**Cecal fatty acids, eicosanoids and bile acids in 129S1/SvImJ mice on high-fat diet given vancomycin or placebo**

129S1/SvImJ mice received vancomycin in drinking water from six weeks of age and were then fed a 60% fat diet for four weeks, with placebo-treated mice on the same diet as controls. Cecal contents were extracted with methanol and analysed by reversed-phase LC-MS in negative mode. Vancomycin mainly kills Gram-positive bacteria, including the clostridia that deconjugate bile acids and convert primary bile acids into secondary ones.

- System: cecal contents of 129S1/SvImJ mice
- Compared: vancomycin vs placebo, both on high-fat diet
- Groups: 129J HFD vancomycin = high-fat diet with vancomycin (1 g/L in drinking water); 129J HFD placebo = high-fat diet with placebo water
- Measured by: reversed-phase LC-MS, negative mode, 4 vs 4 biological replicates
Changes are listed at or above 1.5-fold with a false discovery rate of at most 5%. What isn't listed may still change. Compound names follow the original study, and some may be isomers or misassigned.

Of 29 compounds compared, none was higher and 18 lower in “129J HFD vancomycin” than in “129J HFD placebo”.

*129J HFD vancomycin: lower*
- Taurodeoxycholic acid  6700x, 2/2 agree
- Deoxycholic acid  2800x, 4/4 agree
- Cholic acid  1200x, 3/3 agree
- Taurolithocholic acid  190x, 2/2 agree
- beta-Muricholic acid  160x, 4/4 agree
- Chenodeoxycholic acid  79x, 2/2 agree
- Myristoleic acid  15x, 4/4 agree
- Palmitoleic acid  11x, 4/4 agree
- Glycocholic acid  9.7x, 4/4 agree
- gamma-Linolenic acid  8.1x, 4/4 agree
- Docosapentaenoic acid  5.9x, 4/4 agree
- Adrenic acid  4.8x, 4/4 agree
- Linoleic acid  4.6x, 4/4 agree
- Dihomo-gamma-linolenic acid  4.5x, 4/4 agree
- Myristic acid  4.3x, 4/4 agree
- 5-HETE  4.2x, 4/4 agree
- Oleic acid  3.4x, 4/4 agree
- DHA  2.5x, 4/4 agree

Secondary bile acids formed by gut bacteria, such as deoxycholic, taurodeoxycholic and taurolithocholic acid, fall by two to nearly four orders of magnitude, in keeping with loss of bacterial 7α-dehydroxylation. Unconjugated primary bile acids such as cholic and beta-muricholic acid also drop, which fits reduced bacterial deconjugation. Several free fatty acids, including myristoleic and palmitoleic acid, are lower as well, and some of these may be made or released by the microbiota.